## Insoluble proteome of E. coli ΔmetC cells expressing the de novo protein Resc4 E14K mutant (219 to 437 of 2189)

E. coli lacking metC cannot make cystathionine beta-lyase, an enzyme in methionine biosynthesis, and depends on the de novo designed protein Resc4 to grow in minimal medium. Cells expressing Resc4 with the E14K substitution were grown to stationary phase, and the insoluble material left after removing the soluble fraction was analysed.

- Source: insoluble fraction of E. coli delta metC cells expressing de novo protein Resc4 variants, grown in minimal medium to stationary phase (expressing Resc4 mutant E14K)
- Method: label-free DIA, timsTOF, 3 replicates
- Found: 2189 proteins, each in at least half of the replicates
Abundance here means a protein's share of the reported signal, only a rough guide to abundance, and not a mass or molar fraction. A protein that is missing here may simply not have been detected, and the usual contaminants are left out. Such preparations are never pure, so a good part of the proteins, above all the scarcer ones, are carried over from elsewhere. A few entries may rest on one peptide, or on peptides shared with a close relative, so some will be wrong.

219. rpsN (Small ribosomal subunit protein uS14); 950 ppm
220. ribE (6,7-dimethyl-8-ribityllumazine synthase); 940 ppm
221. gdhA (NADP-specific glutamate dehydrogenase); 940 ppm
222. fabI (Enoyl-[acyl-carrier-protein] reductase [NADH] FabI); 930 ppm
223. luxS (S-ribosylhomocysteine lyase); 930 ppm
224. yfgD (Uncharacterized protein YfgD); 930 ppm
225. wrbA (NAD(P)H dehydrogenase (quinone)); 920 ppm
226. accD (Acetyl-coenzyme A carboxylase carboxyl transferase subunit beta); 920 ppm
227. ybaK (Cys-tRNA(Pro)/Cys-tRNA(Cys) deacylase YbaK); 910 ppm
228. yfgM (Ancillary SecYEG translocon subunit); 910 ppm
229. accB (Biotin carboxyl carrier protein of acetyl-CoA carboxylase); 910 ppm
230. pykF (Pyruvate kinase I); 910 ppm
231. thiM (Hydroxyethylthiazole kinase); 900 ppm
232. dnaJ (Chaperone protein DnaJ); 900 ppm
233. arcA (Aerobic respiration control protein ArcA); 900 ppm
234. yjbR (Uncharacterized protein YjbR); 900 ppm
235. mglB (D-galactose/methyl-galactoside binding periplasmic protein MglB); 900 ppm
236. pflB (Formate acetyltransferase 1); 890 ppm
237. hisF (Imidazole glycerol phosphate synthase subunit HisF); 890 ppm
238. sufC (Probable ATP-dependent transporter SufC); 880 ppm
239. ilvH (Acetolactate synthase isozyme 3 small subunit); 880 ppm
240. fabZ (3-hydroxyacyl-[acyl-carrier-protein] dehydratase FabZ); 870 ppm
241. tcyJ (L-cystine-binding protein TcyJ); 870 ppm
242. moaD (Molybdopterin synthase sulfur carrier subunit); 860 ppm
243. zapG (Z-ring associated protein G); 860 ppm
244. lolD (Lipoprotein-releasing system ATP-binding protein LolD); 850 ppm
245. flu (Antigen 43); 850 ppm
246. dacA (D-alanyl-D-alanine carboxypeptidase DacA); 850 ppm
247. ybdZ (Enterobactin biosynthesis protein YbdZ); 850 ppm
248. iscS (Cysteine desulfurase IscS); 850 ppm
249. livF (High-affinity branched-chain amino acid transport ATP-binding protein LivF); 840 ppm
250. potD (Spermidine/putrescine-binding periplasmic protein); 840 ppm
251. rmf (Ribosome modulation factor); 840 ppm
252. secD (Protein translocase subunit SecD); 830 ppm
253. sodB (Superoxide dismutase [Fe]); 830 ppm
254. yqjH (NADPH-dependent ferric-chelate reductase); 830 ppm
255. ompX (Outer membrane protein X); 820 ppm
256. guaB (Inosine-5'-monophosphate dehydrogenase); 820 ppm
257. yfbU (UPF0304 protein YfbU); 810 ppm
258. ybgI (GTP cyclohydrolase 1 type 2 homolog); 810 ppm
259. atpG (ATP synthase gamma chain); 810 ppm
260. pyrC (Dihydroorotase); 800 ppm
261. ribC (Riboflavin synthase); 800 ppm
262. mlaB (Intermembrane phospholipid transport system binding protein MlaB); 790 ppm
263. mscS (Small-conductance mechanosensitive channel); 790 ppm
264. proS (Proline--tRNA ligase); 780 ppm
265. infA (Translation initiation factor IF-1); 780 ppm
266. cysA (Sulfate/thiosulfate import ATP-binding protein CysA); 780 ppm
267. metL (Bifunctional aspartokinase/homoserine dehydrogenase 2); 780 ppm
268. ivy (Inhibitor of vertebrate lysozyme); 780 ppm
269. manX (PTS system mannose-specific EIIAB component); 770 ppm
270. emtA (Endo-type membrane-bound lytic murein transglycosylase A); 760 ppm
271. mioC (Protein MioC); 760 ppm
272. crp (DNA-binding transcriptional dual regulator CRP); 760 ppm
273. pheT (Phenylalanine--tRNA ligase beta subunit); 760 ppm
274. ycgM (Oxaloacetate tautomerase YcgM); 740 ppm
275. tabA (Toxin-antitoxin biofilm protein TabA); 740 ppm
276. ygiN (Probable quinol monooxygenase YgiN); 730 ppm
277. clpP (ATP-dependent Clp protease proteolytic subunit); 730 ppm
278. ycfP (UPF0227 protein YcfP); 730 ppm
279. cpxR (Transcriptional regulatory protein CpxR); 730 ppm
280. dolP (Outer membrane lipoprotein DolP); 720 ppm
281. glnQ (Glutamine transport ATP-binding protein GlnQ); 720 ppm
282. dapA (4-hydroxy-tetrahydrodipicolinate synthase); 710 ppm
283. prs (Ribose-phosphate pyrophosphokinase); 710 ppm
284. yccU (Uncharacterized protein YccU); 710 ppm
285. yahK (Aldehyde reductase YahK); 710 ppm
286. glnA (Glutamine synthetase); 710 ppm
287. carA (Carbamoyl phosphate synthase small chain); 700 ppm
288. trpA (Tryptophan synthase alpha chain); 690 ppm
289. deoC (Deoxyribose-phosphate aldolase); 690 ppm
290. leuB (3-isopropylmalate dehydrogenase); 690 ppm
291. rpmA (Large ribosomal subunit protein bL27); 690 ppm
292. nfsB (Oxygen-insensitive NAD(P)H nitroreductase); 690 ppm
293. btuE (Thioredoxin/glutathione peroxidase BtuE); 690 ppm
294. dld (Quinone-dependent D-lactate dehydrogenase); 680 ppm
295. osmE (Osmotically-inducible putative lipoprotein OsmE); 680 ppm
296. gltA (Citrate synthase); 680 ppm
297. ydcL (Uncharacterized lipoprotein YdcL); 680 ppm
298. lptB (Lipopolysaccharide export system ATP-binding protein LptB); 670 ppm
299. mmuM (Homocysteine S-methyltransferase); 660 ppm
300. ubiK (Ubiquinone biosynthesis accessory factor UbiK); 660 ppm
301. ygaM (Uncharacterized protein YgaM); 660 ppm
302. moaE (Molybdopterin synthase catalytic subunit); 660 ppm
303. dps (DNA protection during starvation protein); 660 ppm
304. ompR (DNA-binding dual transcriptional regulator OmpR); 660 ppm
305. fur (Ferric uptake regulation protein); 650 ppm
306. galU (UTP--glucose-1-phosphate uridylyltransferase); 650 ppm
307. fabF (3-oxoacyl-[acyl-carrier-protein] synthase 2); 640 ppm
308. rpoE (ECF RNA polymerase sigma-E factor); 640 ppm
309. slyB (Outer membrane lipoprotein SlyB); 640 ppm
310. ilvN (Acetolactate synthase isozyme 1 small subunit); 640 ppm
311. apt (Adenine phosphoribosyltransferase); 630 ppm
312. degQ (Periplasmic pH-dependent serine endoprotease DegQ); 630 ppm
313. msrA (Peptide methionine sulfoxide reductase MsrA); 630 ppm
314. yjeI (Uncharacterized protein YjeI); 630 ppm
315. thiE (Thiamine-phosphate synthase); 630 ppm
316. mdoG (Glucans biosynthesis protein G); 630 ppm
317. yceI (Protein YceI); 630 ppm
318. accA (Acetyl-coenzyme A carboxylase carboxyl transferase subunit alpha); 620 ppm
319. bamB (Outer membrane protein assembly factor BamB); 620 ppm
320. ytfP (Gamma-glutamylcyclotransferase family protein YtfP); 620 ppm
321. galF (UTP--glucose-1-phosphate uridylyltransferase); 610 ppm
322. hdhA (7alpha-hydroxysteroid dehydrogenase); 610 ppm
323. hldD (ADP-L-glycero-D-manno-heptose-6-epimerase); 610 ppm
324. ahpF (Alkyl hydroperoxide reductase subunit F); 610 ppm
325. ppa (Inorganic pyrophosphatase); 600 ppm
326. ybeL (Uncharacterized protein YbeL); 590 ppm
327. mtnN (5'-methylthioadenosine/S-adenosylhomocysteine nucleosidase); 590 ppm
328. fabD (Malonyl CoA-acyl carrier protein transacylase); 590 ppm
329. xseB (Exodeoxyribonuclease 7 small subunit); 590 ppm
330. ycaC (Probable hydrolase YcaC); 580 ppm
331. fiu (Catecholate siderophore receptor Fiu); 580 ppm
332. hchA (Protein/nucleic acid deglycase 1); 580 ppm
333. rne (Ribonuclease E); 580 ppm
334. zapA (Cell division protein ZapA); 580 ppm
335. eco (Ecotin); 580 ppm
336. ppnP (Pyrimidine/purine nucleoside phosphorylase); 580 ppm
337. htpG (Chaperone protein HtpG); 580 ppm
338. leuA (2-isopropylmalate synthase); 580 ppm
339. udp (Uridine phosphorylase); 580 ppm
340. yhfA (Protein YhfA); 580 ppm
341. kdsA (2-dehydro-3-deoxyphosphooctonate aldolase); 570 ppm
342. rbsB (Ribose import binding protein RbsB); 570 ppm
343. gltI (Glutamate/aspartate import solute-binding protein); 570 ppm
344. metJ (Met repressor); 570 ppm
345. rraB (Regulator of ribonuclease activity B); 570 ppm
346. ilvE (Branched-chain-amino-acid aminotransferase); 570 ppm
347. talA (Transaldolase A); 560 ppm
348. gnsA (Protein GnsA); 560 ppm
349. ynfB (UPF0482 protein YnfB); 550 ppm
350. aroD (3-dehydroquinate dehydratase); 550 ppm
351. yciO (Uncharacterized protein YciO); 550 ppm
352. sspA (Stringent starvation protein A); 550 ppm
353. dksA (RNA polymerase-binding transcription factor DksA); 540 ppm
354. hisB (Histidine biosynthesis bifunctional protein HisB); 540 ppm
355. potA (Spermidine/putrescine import ATP-binding protein PotA); 540 ppm
356. ybdL (Methionine aminotransferase); 530 ppm
357. yejL (UPF0352 protein YejL); 530 ppm
358. prc (Tail-specific protease); 530 ppm
359. yoaB (RutC family protein YoaB); 530 ppm
360. pykA (Pyruvate kinase II); 530 ppm
361. mnaT (L-amino acid N-acyltransferase MnaT); 530 ppm
362. wzzB (Chain length determinant protein); 530 ppm
363. pspB (Phage shock protein B); 530 ppm
364. sucC (Succinate--CoA ligase [ADP-forming] subunit beta); 520 ppm
365. asnS (Asparagine--tRNA ligase); 520 ppm
366. fabH (Beta-ketoacyl-[acyl-carrier-protein] synthase III); 520 ppm
367. folX (Dihydroneopterin triphosphate 2'-epimerase); 520 ppm
368. ghrB (Glyoxylate/hydroxypyruvate reductase B); 520 ppm
369. grxB (Glutaredoxin 2); 520 ppm
370. yfcF (Glutathione S-transferase YfcF); 520 ppm
371. hemX (Protein HemX); 520 ppm
372. rpmH (Large ribosomal subunit protein bL34); 520 ppm
373. purE (N5-carboxyaminoimidazole ribonucleotide mutase); 510 ppm
374. entC (Isochorismate synthase EntC); 510 ppm
375. engB (Probable GTP-binding protein EngB); 510 ppm
376. hisH (Imidazole glycerol phosphate synthase subunit HisH); 510 ppm
377. fbaA (Fructose-bisphosphate aldolase class 2); 510 ppm
378. atpF (ATP synthase subunit b); 510 ppm
379. lysS (Lysine--tRNA ligase); 510 ppm
380. yadG (Uncharacterized ABC transporter ATP-binding protein YadG); 500 ppm
381. dadA (D-amino acid dehydrogenase); 500 ppm
382. speE (Polyamine aminopropyltransferase); 500 ppm
383. uspF (Universal stress protein F); 500 ppm
384. aroK (Shikimate kinase 1); 500 ppm
385. yibL (Uncharacterized protein YibL); 500 ppm
386. deaD (ATP-dependent RNA helicase DeaD); 490 ppm
387. sra (Stationary-phase-induced ribosome-associated protein); 490 ppm
388. artJ (ABC transporter arginine-binding protein 1); 490 ppm
389. yhiI (Uncharacterized protein YhiI); 490 ppm
390. rpoB (DNA-directed RNA polymerase subunit beta); 490 ppm
391. gcvT (Aminomethyltransferase); 490 ppm
392. rbfA (30S ribosome-binding factor); 480 ppm
393. ygfZ (tRNA-modifying protein YgfZ); 480 ppm
394. rsmC (Ribosomal RNA small subunit methyltransferase C); 480 ppm
395. ybhC (Putative acyl-CoA thioester hydrolase YbhC); 480 ppm
396. ybiS (Probable L,D-transpeptidase YbiS); 470 ppm
397. iscR (HTH-type transcriptional regulator IscR); 470 ppm
398. ybeD (UPF0250 protein YbeD); 470 ppm
399. yecD (Isochorismatase family protein YecD); 470 ppm
400. azoR (FMN-dependent NADH:quinone oxidoreductase); 470 ppm
401. gsiB (Glutathione-binding protein GsiB); 470 ppm
402. katG (Catalase-peroxidase); 470 ppm
403. yghU (Disulfide-bond oxidoreductase YghU); 470 ppm
404. bipA (Large ribosomal subunit assembly factor BipA); 460 ppm
405. yfhM (Alpha-2-macroglobulin); 460 ppm
406. tamB (Translocation and assembly module subunit TamB); 460 ppm
407. yeiP (Elongation factor P-like protein); 450 ppm
408. nusA (Transcription termination/antitermination protein NusA); 450 ppm
409. greA (Transcription elongation factor GreA); 450 ppm
410. sdhB (Succinate dehydrogenase iron-sulfur subunit); 450 ppm
411. argG (Argininosuccinate synthase); 450 ppm
412. lpoA (Penicillin-binding protein activator LpoA); 450 ppm
413. lpxA (Acyl-[acyl-carrier-protein]--UDP-N-acetylglucosamine O-acyltransferase); 450 ppm
414. clpX (ATP-dependent Clp protease ATP-binding subunit ClpX); 450 ppm
415. uspG (Universal stress protein UP12); 450 ppm
416. crl (Sigma factor-binding protein Crl); 440 ppm
417. yegP (UPF0339 protein YegP); 440 ppm
418. dcrB (Inner membrane lipoprotein DcrB); 440 ppm
419. cspA (Cold shock protein CspA); 440 ppm
420. panC (Pantothenate synthetase); 440 ppm
421. gcvH (Glycine cleavage system H protein); 440 ppm
422. fdx (2Fe-2S ferredoxin); 440 ppm
423. gatZ (D-tagatose-1,6-bisphosphate aldolase subunit GatZ); 430 ppm
424. ychF (Ribosome-binding ATPase YchF); 430 ppm
425. melA (Alpha-galactosidase); 430 ppm
426. proA (Gamma-glutamyl phosphate reductase); 430 ppm
427. tolC (Outer membrane protein TolC); 430 ppm
428. leuD (3-isopropylmalate dehydratase small subunit); 430 ppm
429. pntB (NAD(P) transhydrogenase subunit beta); 430 ppm
430. fbaB (Fructose-bisphosphate aldolase class 1); 420 ppm
431. ybiJ (Uncharacterized protein YbiJ); 420 ppm
432. yfcE (Phosphodiesterase YfcE); 420 ppm
433. damX (Cell division protein DamX); 420 ppm
434. hscB (Co-chaperone protein HscB); 420 ppm
435. yibT (Uncharacterized protein YibT); 420 ppm
436. rcsC (Sensor histidine kinase RcsC); 410 ppm
437. nuoB (NADH-quinone oxidoreductase subunit B); 410 ppm